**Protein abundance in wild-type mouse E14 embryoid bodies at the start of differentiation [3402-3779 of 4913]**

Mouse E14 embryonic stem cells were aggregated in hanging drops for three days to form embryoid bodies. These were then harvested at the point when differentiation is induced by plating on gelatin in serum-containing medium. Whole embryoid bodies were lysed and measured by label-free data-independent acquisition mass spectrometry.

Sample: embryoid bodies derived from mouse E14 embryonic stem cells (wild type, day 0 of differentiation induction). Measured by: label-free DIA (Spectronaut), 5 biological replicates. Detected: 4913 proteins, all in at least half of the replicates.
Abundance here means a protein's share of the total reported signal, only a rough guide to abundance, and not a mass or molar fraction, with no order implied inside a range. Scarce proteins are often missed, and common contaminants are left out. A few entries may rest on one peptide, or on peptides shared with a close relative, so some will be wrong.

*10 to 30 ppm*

| gene name | protein |
| --- | --- |
| Abhd12 | Lysophosphatidylserine lipase ABHD12 |
| Abl2 | Tyrosine-protein kinase ABL2 |
| Abraxas2 | BRISC complex subunit Abraxas 2 |
| Acacb | Acetyl-CoA carboxylase 2 |
| Acadsb | Short/branched chain specific acyl-CoA dehydrogenase, mitochondrial |
| Acbd3 | Golgi resident protein GCP60 |
| Actn3 | Alpha-actinin-3 |
| Ada | Adenosine deaminase |
| Adat1 | tRNA-specific adenosine deaminase 1 |
| Ado | 2-aminoethanethiol dioxygenase |
| Ahdc1 | Transcription factor Gibbin |
| Ahsa2 | Activator of 90 kDa heat shock protein ATPase homolog 2 |
| Akap1 | A-kinase anchor protein 1, mitochondrial |
| Akna | Microtubule organization protein AKNA |
| Alad | Delta-aminolevulinic acid dehydratase |
| Aldh1l1 | Cytosolic 10-formyltetrahydrofolate dehydrogenase |
| Aldoc | Fructose-bisphosphate aldolase C |
| Alg2 | Alpha-1,3/1,6-mannosyltransferase ALG2 |
| Ankzf1 | tRNA endonuclease ANKZF1 |
| Arhgef7 | Rho guanine nucleotide exchange factor 7 |
| Arih2 | E3 ubiquitin-protein ligase ARIH2 |
| Arl14ep | ARL14 effector protein |
| Arrb2 | Beta-arrestin-2 |
| Aven | Cell death regulator Aven |
| Bcas3 | BCAS3 microtubule associated cell migration factor |
| Bcl7c | B-cell CLL/lymphoma 7 protein family member C |
| Birc5 | Baculoviral IAP repeat-containing protein 5 |
| Bles03 | UPF0696 protein C11orf68 homolog |
| Bnip1 | Vesicle transport protein SEC20 |
| Bpnt2 | Golgi-resident adenosine 3',5'-bisphosphate 3'-phosphatase |
| Brcc3 | Lys-63-specific deubiquitinase BRCC36 |
| Brd8 | Bromodomain-containing protein 8 |
| Brms1 | Breast cancer metastasis-suppressor 1 homolog |
| Cast | Calpastatin |
| Cc2d1b | Coiled-coil and C2 domain-containing protein 1B |
| Ccdc167 | Coiled-coil domain-containing protein 167 |
| Ccnc | Cyclin-C |
| Ccz1 | Vacuolar fusion protein CCZ1 homolog |
| Cd63 | CD63 antigen |
| Cd81 | CD81 antigen |
| Cdca7 | Cell division cycle-associated protein 7 |
| Cdk5 | Cyclin-dependent kinase 5 |
| Cdk6 | Cyclin-dependent kinase 6 |
| Cebpzos | Protein CEBPZOS |
| Cep43 | Centrosomal protein 43 |
| Cep55 | Centrosomal protein of 55 kDa |
| Cgnl1 | Cingulin-like protein 1 |
| Chd1l | Chromodomain-helicase-DNA-binding protein 1-like |
| Chek2 | Serine/threonine-protein kinase Chk2 |
| Chtf18 | Chromosome transmission fidelity protein 18 homolog |
| Clk3 | Dual specificity protein kinase CLK3 |
| Cltb | Clathrin light chain B |
| Cnot7 | CCR4-NOT transcription complex subunit 7 |
| Cog1 | Conserved oligomeric Golgi complex subunit 1 |
| Cog2 | Conserved oligomeric Golgi complex subunit 2 |
| Cog4 | Conserved oligomeric Golgi complex subunit 4 |
| Commd3 | COMM domain-containing protein 3 |
| Comtd1 | Catechol O-methyltransferase domain-containing protein 1 |
| Coq3 | Ubiquinone biosynthesis O-methyltransferase, mitochondrial |
| Cradd | Death domain-containing protein CRADD |
| Crtap | Cartilage-associated protein |
| Cubn | Cubilin |
| Cyfip2 | Cytoplasmic FMR1-interacting protein 2 |
| Dclk1 | Serine/threonine-protein kinase DCLK1 |
| Dclk2 | Serine/threonine-protein kinase DCLK2 |
| Dctn4 | Dynactin subunit 4 |
| Dcun1d1 | DCN1-like protein 1 |
| Dgkz | Diacylglycerol kinase zeta |
| Dhx33 | ATP-dependent RNA helicase DHX33 |
| Diablo | Diablo IAP-binding mitochondrial protein |
| Dlgap4 | Disks large-associated protein 4 |
| Dmap1 | DNA methyltransferase 1-associated protein 1 |
| Dnajc3 | DnaJ homolog subfamily C member 3 |
| Dph6 | Diphthine--ammonia ligase |
| Dpp7 | Dipeptidyl peptidase 2 |
| DSCC1 | Sister chromatid cohesion protein DCC1 |
| Dtd1 | D-aminoacyl-tRNA deacylase 1 |
| Dync2h1 | Cytoplasmic dynein 2 heavy chain 1 |
| Eif2ak2 | Interferon-induced, double-stranded RNA-activated protein kinase |
| Eif4ebp2 | Eukaryotic translation initiation factor 4E-binding protein 2 |
| Elmo2 | Engulfment and cell motility protein 2 |
| Emc7 | Endoplasmic reticulum membrane protein complex subunit 7 |
| Epb41l1 | Band 4.1-like protein 1 |
| Ercc3 | General transcription and DNA repair factor IIH helicase/translocase subunit XPB |
| Ergic2 | Endoplasmic reticulum-Golgi intermediate compartment protein 2 |
| Esyt2 | Extended synaptotagmin-2 |
| Eya3 | Protein phosphatase EYA3 |
| Fads2 | Acyl-CoA 6-desaturase |
| FAM120A | Constitutive coactivator of PPAR-gamma-like protein 1 |
| Fam76b | Protein FAM76B |
| Fancd2 | Fanconi anemia group D2 protein homolog |
| Fbxo38 | F-box only protein 38 |
| Fdxr | NADPH:adrenodoxin oxidoreductase, mitochondrial |
| Flii | Protein flightless-1 homolog |
| Flot1 | Flotillin-1 |
| Flot2 | Flotillin-2 |
| Fnbp4 | Formin-binding protein 4 |
| Fuom | Fucose mutarotase |
| Gak | Cyclin-G-associated kinase |
| Galt | Galactose-1-phosphate uridylyltransferase |
| Gba1 | Lysosomal acid glucosylceramidase |
| Gdpgp1 | GDP-D-glucose phosphorylase 1 |
| Ggct | Gamma-glutamylcyclotransferase |
| Glb1 | Beta-galactosidase |
| Gmpr2 | GMP reductase 2 |
| Gns | N-acetylglucosamine-6-sulfatase |
| Golga2 | Golgin subfamily A member 2 |
| Golm2 | Protein GOLM2 |
| Golph3 | Golgi phosphoprotein 3 |
| Grk2 | Beta-adrenergic receptor kinase 1 |
| Grsf1 | G-rich sequence factor 1 |
| Gtf2h1 | General transcription factor IIH subunit 1 |
| Gtf3c1 | General transcription factor 3C polypeptide 1 |
| Haus5 | HAUS augmin-like complex subunit 5 |
| Helz | Probable helicase with zinc finger domain |
| Herc2 | E3 ubiquitin-protein ligase HERC2 |
| Hmgn5 | High mobility group nucleosome-binding domain-containing protein 5 |
| Icam1 | Intercellular adhesion molecule 1 |
| Ing4 | Inhibitor of growth protein 4 |
| Irf2bp1 | Interferon regulatory factor 2-binding protein 1 |
| Irf3 | Interferon regulatory factor 3 |
| Isca2 | Iron-sulfur cluster assembly 2 homolog, mitochondrial |
| Iscu | Iron-sulfur cluster assembly enzyme ISCU |
| Isg20l2 | Interferon-stimulated 20 kDa exonuclease-like 2 |
| Ivd | Isovaleryl-CoA dehydrogenase, mitochondrial |
| Jund | Transcription factor JunD |
| Kat8 | Histone acetyltransferase KAT8 |
| Katna1 | Katanin p60 ATPase-containing subunit A1 |
| Kdm2a | Lysine-specific demethylase 2A |
| Kdm3a | Lysine-specific demethylase 3A |
| Kdm4c | Lysine-specific demethylase 4C |
| Kgd4 | Alpha-ketoglutarate dehydrogenase component 4 |
| Khdc4 | KH homology domain-containing protein 4 |
| Kif18b | Kinesin-like protein KIF18B |
| Kif1a | Kinesin-like protein KIF1A |
| Kif20a | Kinesin-like protein KIF20A |
| Kifbp | KIF-binding protein |
| Klc2 | Kinesin light chain 2 |
| Knop1 | Lysine-rich nucleolar protein 1 |
| Kti12 | Protein KTI12 homolog |
| L3mbtl2 | Lethal(3)malignant brain tumor-like protein 2 |
| Lama1 | Laminin subunit alpha-1 |
| Larp4b | La-related protein 4B |
| Ldah | Lipid droplet-associated hydrolase |
| Lefty2 | Left-right determination factor 2 |
| Lnpep | Leucyl-cystinyl aminopeptidase |
| Lnpk | Endoplasmic reticulum junction formation protein lunapark |
| Lrba | Lipopolysaccharide-responsive and beige-like anchor protein |
| Ly75 | Lymphocyte antigen 75 |
| Lyz1 | Lysozyme C-1 |
| Maea | E3 ubiquitin-protein transferase MAEA |
| Maged1 | Melanoma-associated antigen D1 |
| Magt1 | Dolichyl-diphosphooligosaccharide--protein glycosyltransferase subunit MAGT1 |
| Map1lc3a | Microtubule-associated protein 1 light chain 3 alpha |
| Map2k4 | Dual specificity mitogen-activated protein kinase kinase 4 |
| Map2k6 | Dual specificity mitogen-activated protein kinase kinase 6 |
| Map3k7 | Mitogen-activated protein kinase kinase kinase 7 |
| Mapk8 | Mitogen-activated protein kinase 8 |
| Mcm3ap | Germinal-center associated nuclear protein |
| Med1 | Mediator of RNA polymerase II transcription subunit 1 |
| Med10 | Mediator of RNA polymerase II transcription subunit 10 |
| Med17 | Mediator of RNA polymerase II transcription subunit 17 |
| Med19 | Mediator of RNA polymerase II transcription subunit 19 |
| Med28 | Mediator of RNA polymerase II transcription subunit 28 |
| Med29 | Mediator of RNA polymerase II transcription subunit 29 |
| Med30 | Mediator of RNA polymerase II transcription subunit 30 |
| Med8 | Mediator of RNA polymerase II transcription subunit 8 |
| Men1 | Menin |
| Mettl1 | tRNA (guanine-N(7)-)-methyltransferase |
| Mettl14 | N(6)-adenosine-methyltransferase non-catalytic subunit METTL14 |
| Mfge8 | Lactadherin |
| Mindy1 | Ubiquitin carboxyl-terminal hydrolase MINDY-1 |
| Mipep | Mitochondrial intermediate peptidase |
| Mnd1 | Meiotic nuclear division protein 1 homolog |
| Mpp1 | 55 kDa erythrocyte membrane protein |
| Mre11 | Double-strand break repair protein MRE11 |
| Mrm3 | rRNA methyltransferase 3, mitochondrial |
| Mrpl19 | Large ribosomal subunit protein bL19m |
| Mrpl28 | Large ribosomal subunit protein bL28m |
| Mrpl38 | Large ribosomal subunit protein mL38 |
| Mrpl41 | Large ribosomal subunit protein mL41 |
| Mrpl45 | Large ribosomal subunit protein mL45 |
| Mrpl55 | Large ribosomal subunit protein mL55 |
| Mrps11 | Small ribosomal subunit protein uS11m |
| Mrps14 | Small ribosomal subunit protein uS14m |
| Mrps18a | Large ribosomal subunit protein mL66 |
| Mrps26 | Small ribosomal subunit protein mS26 |
| Mrps6 | Small ribosomal subunit protein bS6m |
| Mrps7 | Small ribosomal subunit protein uS7m |
| Msra | Mitochondrial peptide methionine sulfoxide reductase |
| Mtnd1 | NADH-ubiquinone oxidoreductase chain 1 |
| Mtor | Serine/threonine-protein kinase mTOR |
| N4bp1 | NEDD4-binding protein 1 |
| Nanog | Homeobox protein NANOG |
| Ncapg2 | Condensin-2 complex subunit G2 |
| Ncoa3 | Nuclear receptor coactivator 3 |
| Ndc80 | Kinetochore protein NDC80 homolog |
| Ndufa12 | NADH dehydrogenase [ubiquinone] 1 alpha subcomplex subunit 12 |
| Ndufa6 | NADH dehydrogenase [ubiquinone] 1 alpha subcomplex subunit 6 |
| Ndufb8 | NADH dehydrogenase [ubiquinone] 1 beta subcomplex subunit 8, mitochondrial |
| Nek3 | Serine/threonine-protein kinase Nek3 |
| Nek7 | Serine/threonine-protein kinase Nek7 |
| Nfkb1 | Nuclear factor NF-kappa-B p105 subunit |
| Niban2 | Protein Niban 2 |
| Nipbl | Nipped-B-like protein |
| Nipsnap3b | Protein NipSnap homolog 3B |
| Nkap | NF-kappa-B-activating protein |
| Nkrf | NF-kappa-B-repressing factor |
| Nme4 | Nucleoside diphosphate kinase, mitochondrial |
| Nptn | Neuroplastin |
| Nqo2 | Ribosyldihydronicotinamide dehydrogenase [quinone] |
| Nsmce2 | E3 SUMO-protein ligase NSE2 |
| Nt5c3b | 7-methylguanosine phosphate-specific 5'-nucleotidase |
| Nudt2 | Bis(5'-nucleosyl)-tetraphosphatase [asymmetrical] |
| Nudt9 | ADP-ribose pyrophosphatase, mitochondrial |
| Nxn | Nucleoredoxin |
| Optn | Optineurin |
| P3h1 | Prolyl 3-hydroxylase 1 |
| Pakap | PALM2-AKAP2 fusion protein |
| Palm | Paralemmin-1 |
| Palm3 | Paralemmin-3 |
| Patl1 | Protein PAT1 homolog 1 |
| Pcbp4 | Poly(rC)-binding protein 4 |
| Pdcl | Phosducin-like protein |
| Pdk2 | [Pyruvate dehydrogenase (acetyl-transferring)] kinase isozyme 2, mitochondrial |
| Pex19 | Peroxisomal biogenesis factor 19 |
| Phaf1 | Phagosome assembly factor 1 |
| Phc1 | Polyhomeotic-like protein 1 |
| Phip | PH-interacting protein |
| Pi4k2a | Phosphatidylinositol 4-kinase type 2-alpha |
| Pias2 | E3 SUMO-protein ligase PIAS2 |
| Pigk | GPI-anchor transamidase |
| Pigu | GPI-anchor transamidase component PIGU |
| Pik3r4 | Phosphoinositide 3-kinase regulatory subunit 4 |
| Pip4k2b | Phosphatidylinositol 5-phosphate 4-kinase type-2 beta |
| Pip4k2c | Phosphatidylinositol 5-phosphate 4-kinase type-2 gamma |
| Plbd2 | Putative phospholipase B-like 2 |
| Plcd1 | 1-phosphatidylinositol 4,5-bisphosphate phosphodiesterase delta-1 |
| Plekha1 | Pleckstrin homology domain-containing family A member 1 |
| Plscr1 | Phospholipid scramblase 1 |
| Pltp | Phospholipid transfer protein |
| Pnisr | Arginine/serine-rich protein PNISR |
| Poglut2 | Protein O-glucosyltransferase 2 |
| Polr3f | DNA-directed RNA polymerase III subunit RPC6 |
| Pomp | Proteasome maturation protein |
| Postn | Periostin |
| Prcp | Lysosomal Pro-X carboxypeptidase |
| Preb | Guanine nucleotide-exchange factor SEC12 |
| Prkag1 | 5'-AMP-activated protein kinase subunit gamma-1 |
| Prpf39 | Pre-mRNA-processing factor 39 |
| Prrc1 | Protein PRRC1 |
| Psmg3 | Proteasome assembly chaperone 3 |
| Ptges2 | Prostaglandin E synthase 2 |
| Ptgr2 | Prostaglandin reductase 2 |
| Ptprf | Receptor-type tyrosine-protein phosphatase F |
| Pum2 | Pumilio homolog 2 |
| Purb | Transcriptional regulator protein Pur-beta |
| Q3TQI7 | Splicing factor C9orf78 homolog |
| Rad18 | E3 ubiquitin-protein ligase RAD18 |
| Raf1 | RAF proto-oncogene serine/threonine-protein kinase |
| Ralb | Ras-related protein Ral-B |
| Rap2c | Ras-related protein Rap-2c |
| Rbis | Ribosomal biogenesis factor |
| Rbm5 | RNA-binding protein 5 |
| Rbms2 | RNA-binding motif, single-stranded-interacting protein 2 |
| Retreg3 | Reticulophagy regulator 3 |
| Rhobtb3 | Rho-related BTB domain-containing protein 3 |
| Rilpl1 | RILP-like protein 1 |
| Riok1 | Serine/threonine-protein kinase RIO1 |
| Riok2 | Serine/threonine-protein kinase RIO2 |
| Rmdn3 | Regulator of microtubule dynamics protein 3 |
| Rnf25 | E3 ubiquitin-protein ligase RNF25 |
| Rnf40 | E3 ubiquitin-protein ligase BRE1B |
| Rngtt | mRNA-capping enzyme |
| Rnpep | Aminopeptidase B |
| Rps6ka5 | Ribosomal protein S6 kinase alpha-5 |
| Rrp36 | Ribosomal RNA processing protein 36 homolog |
| S100a11 | Protein S100-A11 |
| Sall2 | Sal-like protein 2 |
| Samd4b | Protein Smaug homolog 2 |
| Sco1 | Protein SCO1 homolog, mitochondrial |
| Scrn2 | Secernin-2 |
| Scyl1 | N-terminal kinase-like protein |
| Sdcbp | Syntenin-1 |
| Sec24a | Protein transport protein Sec24A |
| Sec62 | Translocation protein SEC62 |
| Serpinf1 | Pigment epithelium-derived factor |
| Setd6 | N-lysine methyltransferase SETD6 |
| Shoc2 | Leucine-rich repeat protein SHOC-2 |
| Shq1 | Protein SHQ1 homolog |
| Ska2 | SKA complex subunit 2 |
| Slc12a6/Slc12a4 | Solute carrier family 12 member 6 |
| Slc12a7 | Solute carrier family 12 member 7 |
| Slc25a15 | Mitochondrial ornithine transporter 1 |
| Slc35b1 | Solute carrier family 35 member B1 |
| Slc39a10 | Zinc transporter ZIP10 |
| Slc7a7 | Y+L amino acid transporter 1 |
| Smad4 | Mothers against decapentaplegic homolog 4 |
| Smap | Small acidic protein |
| Smg7 | Nonsense-mediated mRNA decay factor SMG7 |
| Smn1 | Survival motor neuron protein |
| Smpd2 | Sphingomyelin phosphodiesterase 2 |
| Smtnl2 | Smoothelin-like protein 2 |
| Snap29 | Synaptosomal-associated protein 29 |
| Snap47 | Synaptosomal-associated protein 47 |
| Snx30 | Sorting nexin-30 |
| Snx4 | Sorting nexin-4 |
| Sphk2 | Sphingosine kinase 2 |
| Spint1 | Kunitz-type protease inhibitor 1 |
| Spry4 | Protein sprouty homolog 4 |
| Sptlc2 | Serine palmitoyltransferase 2 |
| Sra1 | Steroid receptor RNA activator 1 |
| Steep1 | STING ER exit protein |
| Stk38 | Serine/threonine-protein kinase 38 |
| Stx8 | Syntaxin-8 |
| Sumf2 | Inactive C-alpha-formylglycine-generating enzyme 2 |
| Syk | Tyrosine-protein kinase SYK |
| Synj2bp | Synaptojanin-2-binding protein |
| Taf12 | Transcription initiation factor TFIID subunit 12 |
| Taf6l | TAF6-like RNA polymerase II p300/CBP-associated factor-associated factor 65 kDa subunit 6L |
| Taf8 | Transcription initiation factor TFIID subunit 8 |
| Tbc1d23 | TBC1 domain family member 23 |
| Tbl1x | F-box-like/WD repeat-containing protein TBL1X |
| Tcea3 | Transcription elongation factor A protein 3 |
| Tead1 | Transcriptional enhancer factor TEF-1 |
| Tenm4 | Teneurin-4 |
| Thyn1 | Thymocyte nuclear protein 1 |
| Tm9sf3 | Transmembrane 9 superfamily member 3 |
| Tmbim6 | Bax inhibitor 1 |
| Tmem160 | Transmembrane protein 160 |
| Tmem205 | Transmembrane protein 205 |
| Tmem237 | Transmembrane protein 237 |
| Tmem41b | Transmembrane protein 41B |
| Tmem43 | Transmembrane protein 43 |
| Tomm6 | Mitochondrial import receptor subunit TOM6 homolog |
| Top3b | DNA topoisomerase 3-beta-1 |
| Tor2a | Torsin-2A |
| Tpgs1 | Tubulin polyglutamylase complex subunit 1 |
| Tradd | Tumor necrosis factor receptor type 1-associated DEATH domain protein |
| Tram1 | Translocating chain-associated membrane protein 1 |
| Trappc1 | Trafficking protein particle complex subunit 1 |
| Trappc13 | Trafficking protein particle complex subunit 13 |
| Trappc5 | Trafficking protein particle complex subunit 5 |
| Trh | Pro-thyrotropin-releasing hormone |
| Tspo | Translocator protein |
| Ttc9c | Tetratricopeptide repeat protein 9C |
| Ttf2 | Transcription termination factor 2 |
| Ttk | Dual specificity protein kinase TTK |
| Tubgcp3 | Gamma-tubulin complex component 3 |
| Ubac2 | Ubiquitin-associated domain-containing protein 2 |
| Ube2e1 | Ubiquitin-conjugating enzyme E2 E1 |
| Ube2h | Ubiquitin-conjugating enzyme E2 H |
| Uqcc2 | Ubiquinol-cytochrome c reductase complex assembly factor 2 |
| Uqcc4 | Ubiquinol-cytochrome c reductase complex assembly factor 4 |
| Uqcc5 | Ubiquinol-cytochrome c reductase complex assembly factor 5 |
| Utp25 | U3 small nucleolar RNA-associated protein 25 homolog |
| Vamp3 | Vesicle-associated membrane protein 3 |
| Vcan | Versican core protein |
| Vmp1 | Vacuole membrane protein 1 |
| Vps33a | Vacuolar protein sorting-associated protein 33A |
| Vps33b | Vacuolar protein sorting-associated protein 33B |
| Vps51 | Vacuolar protein sorting-associated protein 51 homolog |
| Vps52 | Vacuolar protein sorting-associated protein 52 homolog |
| Vps53 | Vacuolar protein sorting-associated protein 53 homolog |
| Vwa5a | von Willebrand factor A domain-containing protein 5A |
| Wasf1 | Actin-binding protein WASF1 |
| Washc4 | WASH complex subunit 4 |
| Wdr11 | WD repeat-containing protein 11 |
| Wdr33 | pre-mRNA 3' end processing protein WDR33 |
| Wdr37 | WD repeat-containing protein 37 |
| Wiz | Protein Wiz |
| Wnk1 | Serine/threonine-protein kinase WNK1 |
| Wrnip1 | ATPase WRNIP1 |
| Ythdc2 | 3'-5' RNA helicase YTHDC2 |
| Zdbf2 | DBF4-type zinc finger-containing protein 2 homolog |
| Znf106 | Zinc finger protein 106 |
| Znf511 | Zinc finger protein 511 |
| Znf830 | Zinc finger protein 830 |